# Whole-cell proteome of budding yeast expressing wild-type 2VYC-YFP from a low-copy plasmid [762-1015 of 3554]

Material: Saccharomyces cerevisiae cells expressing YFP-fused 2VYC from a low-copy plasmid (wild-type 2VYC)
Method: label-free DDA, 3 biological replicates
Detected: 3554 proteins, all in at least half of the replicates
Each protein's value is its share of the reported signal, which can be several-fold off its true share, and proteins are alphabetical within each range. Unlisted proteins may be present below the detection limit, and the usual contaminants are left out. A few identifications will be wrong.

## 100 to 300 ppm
49/69/298_1pok-wt
ACO2, Homocitrate dehydratase, mitochondrial
ADE4, Amidophosphoribosyltransferase
AFG2, ATPase family gene 2 protein
AIM45, Probable electron transfer flavoprotein subunit alpha, mitochondrial
AIM6, Altered inheritance of mitochondria protein 6
AIP1, Actin-interacting protein 1
AKL1, Serine/threonine-protein kinase AKL1
ALT1, Alanine aminotransferase, mitochondrial
AMD1, AMP deaminase
APD1, Actin patches distal protein 1
APE4, Aspartyl aminopeptidase 4
APL2, AP-1 complex subunit beta-1
APL5, AP-3 complex subunit delta
APL6, AP-3 complex subunit beta
APN1, Apurinic-apyrimidinic endonuclease 1
ARD1, N-terminal acetyltransferase A complex catalytic subunit ARD1
ARF2, ADP-ribosylation factor 2
ARL1, ADP-ribosylation factor-like protein 1
ARO9, Aromatic amino acid aminotransferase 2
ARP4, Actin-related protein 4
ASF1, Histone chaperone ASF1
ATG27, Autophagy-related protein 27
AYR1, NADPH-dependent 1-acyldihydroxyacetone phosphate reductase
BLM10, Proteasome activator BLM10
BNA1, 3-hydroxyanthranilate 3,4-dioxygenase
BNA6, Nicotinate-nucleotide pyrophosphorylase [carboxylating]
BRE5, UBP3-associated protein BRE5
BRO1, Vacuolar-sorting protein BRO1
CAF20, Cap-associated protein CAF20
CAJ1, Protein CAJ1
CAP2, F-actin-capping protein subunit beta
CBC2, Nuclear cap-binding protein subunit 2
CBF5, H/ACA ribonucleoprotein complex subunit CBF5
CDC11, Cell division control protein 11
CMK2, Calcium/calmodulin-dependent protein kinase II
CNS1, Hsp70/Hsp90 co-chaperone CNS1
CPR3, Peptidyl-prolyl cis-trans isomerase C, mitochondrial
CUE5, Ubiquitin-binding protein CUE5
CWH41, Mannosyl-oligosaccharide glucosidase
CYM1, Presequence protease, mitochondrial
DBP10, ATP-dependent RNA helicase DBP10
DBP9, ATP-dependent RNA helicase DBP9
DCP2, m7GpppN-mRNA hydrolase
DCS1, m7GpppX diphosphatase
DOA1, Protein DOA1
DPL1, Sphingosine-1-phosphate lyase
DRE2, Fe-S cluster assembly protein DRE2
DSK2, Ubiquitin domain-containing protein DSK2
DST1, Transcription elongation factor S-II
DTD1, D-aminoacyl-tRNA deacylase
ECM33, Cell wall protein ECM33
EFM5, Protein-lysine N-methyltransferase EFM5
ELP3, Elongator complex protein 3
EMC1, ER membrane protein complex subunit 1
EMC5, ER membrane protein complex subunit 5
EMG1, Ribosomal RNA small subunit methyltransferase NEP1
END3, Actin cytoskeleton-regulatory complex protein END3
ERG11, Lanosterol 14-alpha demethylase CYP51
ERG5, C-22 sterol desaturase ERG5
ESS1, Peptidyl-prolyl cis-trans isomerase ESS1
ETT1, Enhancer of translation termination 1
FMP52, Protein FMP52, mitochondrial
FOL1, Folic acid synthesis protein FOL1
FRA1, Putative Xaa-Pro aminopeptidase FRA1
GAR1, H/ACA ribonucleoprotein complex subunit GAR1
GCD1, Translation initiation factor eIF2B subunit gamma
GCD7, Translation initiation factor eIF2B subunit beta
GCV1, Aminomethyltransferase, mitochondrial
GDA1, Guanosine-diphosphatase
GEA1, ARF guanine-nucleotide exchange factor 1
GGA2, ADP-ribosylation factor-binding protein GGA2
GLC3, 1,4-alpha-glucan-branching enzyme
GLO3, ADP-ribosylation factor GTPase-activating protein GLO3
GPX2, Glutathione peroxidase-like peroxiredoxin 2
GSH2, Glutathione synthetase GSH2
GSP1, GTP-binding nuclear protein GSP1/CNR1
HEM1, 5-aminolevulinate synthase, mitochondrial
HEM12, Uroporphyrinogen decarboxylase
HEM2, Delta-aminolevulinic acid dehydratase
HFD1, Fatty aldehyde dehydrogenase HFD1
HHO1, Histone H1
HIS5, Histidinol-phosphate aminotransferase
HMT1, Protein arginine N-methyltransferase 1
HPT1, Hypoxanthine-guanine phosphoribosyltransferase
HRP1, Nuclear polyadenylated RNA-binding protein 4
HTZ1, Histone H2A.Z
IMD2, Inosine-5'-monophosphate dehydrogenase 2
IMD4, Inosine-5'-monophosphate dehydrogenase 4
IMP4, U3 small nucleolar ribonucleoprotein protein IMP4
INP53, Polyphosphatidylinositol phosphatase INP53
ISW1, ISWI chromatin-remodeling complex ATPase ISW1
KAP104, Importin subunit beta-2
KGD2, Dihydrolipoyllysine-residue succinyltransferase component of 2-oxoglutarate dehydrogenase complex, mitochondrial
KTR4, Probable mannosyltransferase KTR4
LEU9, 2-isopropylmalate synthase 2, mitochondrial
LHS1, Heat shock protein 70 homolog LHS1
LSG1, Large subunit GTPase 1
LSM12, Protein LSM12
LSM4, LSM complex subunit LSM4
LYS1, Saccharopine dehydrogenase [NAD(+), L-lysine-forming]
LYS21, Homocitrate synthase, mitochondrial
MAS1, Mitochondrial-processing peptidase subunit beta
MCA1, Metacaspase-1
MCM3, DNA replication licensing factor MCM3
MCM6, DNA replication licensing factor MCM6
MCY1, Putative mitochondrial cysteine synthase
MDM20, N-terminal acetyltransferase B complex subunit MDM20
MDY2, Ubiquitin-like protein MDY2
MET13, Methylenetetrahydrofolate reductase 2
MET22, 3'(2'),5'-bisphosphate nucleotidase
MET7, Folylpolyglutamate synthase
MEX67, mRNA export factor MEX67
MIC60, MICOS complex subunit MIC60
MKT1, Post-transcriptional regulator MKT1
MNN2, Alpha-1,2-mannosyltransferase MNN2
MRN1, RNA-binding protein MRN1
MRS6, Rab proteins geranylgeranyltransferase component A
MSC7, Putative aldehyde dehydrogenase-like protein YHR039C
MTR4, ATP-dependent RNA helicase DOB1
MYO5, Myosin-5
NAB3, Nuclear polyadenylated RNA-binding protein 3
NAN1, NET1-associated nuclear protein 1
NBR9, Endonuclease NBR9
NET1, Nucleolar protein NET1
NFS1, Cysteine desulfurase, mitochondrial
NFU1, NifU-like protein, mitochondrial
NMD5, Nonsense-mediated mRNA decay protein 5
NMT1, Glycylpeptide N-tetradecanoyltransferase
NOC2, Nucleolar complex protein 2
NOG1, Nucleolar GTP-binding protein 1
NOG2, Nucleolar GTP-binding protein 2
NOP13, Nucleolar protein 13
NOP4, Nucleolar protein 4
NOP6, Nucleolar protein 6
NOT3, General negative regulator of transcription subunit 3
NOT5, General negative regulator of transcription subunit 5
NPL6, Chromatin structure-remodeling complex subunit RSC7
NSP1, Nucleoporin NSP1
NTH1, Cytosolic neutral trehalase
NUP170, Nucleoporin NUP170
NUP60, Nucleoporin NUP60
OAC1, Mitochondrial oxaloacetate transport protein
ODC2, Mitochondrial 2-oxodicarboxylate carrier 2
OM45, Mitochondrial outer membrane protein OM45
PAN6, Pantoate--beta-alanine ligase
PCC1, EKC/KEOPS complex subunit PCC1
PCM1, Phosphoacetylglucosamine mutase
PCS60, Oxalate--CoA ligase
PDR16, Phosphatidylinositol transfer protein PDR16
PEX19, Peroxisomal membrane protein import receptor PEX19
PFD1, Prefoldin subunit 1
PHO13, 4-nitrophenylphosphatase
PHO8, Repressible alkaline phosphatase
PHO81, Phosphate system positive regulatory protein PHO81
PHO86, Inorganic phosphate transporter PHO86
POL5, rDNA transcriptional regulator POL5
PPT1, Serine/threonine-protein phosphatase T
PPX1, Polyphosphatase
PRE3, Proteasome subunit beta type-1
PRS1, Ribose-phosphate pyrophosphokinase 1
PTC2, Protein phosphatase 2C homolog 2
PTC7, Protein phosphatase 2C homolog 7, mitochondrial
PUP1, Proteasome subunit beta type-2
PUS1, tRNA pseudouridine synthase 1
PUS4, tRNA pseudouridine synthase 4
PUS7, Multisubstrate pseudouridine synthase 7
QCR7, Cytochrome b-c1 complex subunit 7, mitochondrial
RAP1, DNA-binding protein RAP1
RAS2, Ras-like protein 2
RBG2, Ribosome-interacting GTPase 2
RBL2, Tubulin-specific chaperone A
RCK2, Serine/threonine-protein kinase RCK2
RCN2, Regulator of calcineurin 2
RDI1, Rho GDP-dissociation inhibitor
RFC2, Replication factor C subunit 2
RFC3, Replication factor C subunit 3
RFS1, Protein RFS1
RKR1, E3 ubiquitin-protein ligase listerin
RPA49, DNA-directed RNA polymerase I subunit RPA49
RPB11, DNA-directed RNA polymerase II subunit RPB11
RPB3, DNA-directed RNA polymerase II subunit RPB3
RPC19, DNA-directed RNA polymerases I and III subunit RPAC2
RPL4B, Large ribosomal subunit protein uL4B
RPN10, 26S proteasome regulatory subunit RPN10
RPN6, 26S proteasome regulatory subunit RPN6
RPO31, DNA-directed RNA polymerase III subunit RPC1
RPS26A, Small ribosomal subunit protein eS26A
RPS30A, Small ribosomal subunit protein eS30A
RPS9B, Small ribosomal subunit protein uS4B
RRB1, Ribosome assembly protein RRB1
RRP3, ATP-dependent rRNA helicase RRP3
RSC4, Chromatin structure-remodeling complex subunit RSC4
SAM4, Homocysteine S-methyltransferase 2
SCW4, Probable family 17 glucosidase SCW4
SDA1, Protein SDA1
SEC72, Translocation protein SEC72
SFH5, Phosphatidylinositol transfer protein SFH5
SKI3, Superkiller protein 3
SMI1, Cell wall assembly regulator SMI1
SPE1, Ornithine decarboxylase
SQT1, Ribosome assembly protein SQT1
SRM1, Guanine nucleotide exchange factor SRM1
SRP101, Signal recognition particle receptor subunit alpha homolog
SRP14, Signal recognition particle subunit SRP14
SRP40, Suppressor protein SRP40
SRP68, Signal recognition particle subunit SRP68
SSO2, Protein SSO2
SSP120, Protein SSP120
STH1, Nuclear protein STH1/NPS1
SUI1, Eukaryotic translation initiation factor eIF-1
SVF1, Ceramide-binding protein SVF1
SWI3, SWI/SNF complex subunit SWI3
TAF14, Transcription initiation factor TFIID subunit 14
TAF5, SAGA complex/transcription factor TFIID complex subunit TAF5
TAF6, SAGA complex/transcription factor TFIID complex subunit TAF6
TCB1, Tricalbin-1
TCB2, Tricalbin-2
TIF4631, Eukaryotic initiation factor 4F subunit p150
TIF6, Eukaryotic translation initiation factor 6
TMA17, Translation machinery-associated protein 17
TMA7, Translation machinery-associated protein 7
TOM20, Mitochondrial import receptor subunit TOM20
TOM22, Mitochondrial import receptor subunit TOM22
TOM71, Protein TOM71
TOP2, DNA topoisomerase 2
TRM1, tRNA (guanine(26)-N(2))-dimethyltransferase, mitochondrial
TRM3, tRNA (guanosine(18)-2'-O)-methyltransferase
TRM82, tRNA (guanine-N(7)-)-methyltransferase non-catalytic subunit TRM82
TRP4, Anthranilate phosphoribosyltransferase
TSR1, Ribosome biogenesis protein TSR1
TWF1, Twinfilin-1
UBC13, Ubiquitin-conjugating enzyme E2 13
UFD2, E4 ubiquitin-protein ligase UFD2
URA8, CTP synthase 2
UTR4, Enolase-phosphatase E1
VPS21, Vacuolar protein sorting-associated protein 21
VPS74, Vacuolar protein sorting-associated protein 74
YBR056W, Uncharacterized glycosyl hydrolase YBR056W
YBT1, ATP-dependent bile acid permease
YCR051W, Ankyrin repeat-containing protein YCR051W
YGR054W, Eukaryotic translation initiation factor 2A
YJL055W, LOG family protein YJL055W
YKE2, Prefoldin subunit 6
YLR257W, Uncharacterized protein YLR257W
YME1, Mitochondrial inner membrane i-AAA protease supercomplex subunit YME1
YMR178W, Uncharacterized protein YMR178W
YMR196W, Uncharacterized protein YMR196W
YNL108C, Uncharacterized protein YNL108C
YOL057W, Probable dipeptidyl peptidase 3
YOR131C, Uncharacterized hydrolase YOR131C
YPR148C, Uncharacterized protein YPR148C
YPT6, GTP-binding protein YPT6
YTM1, Ribosome biogenesis protein YTM1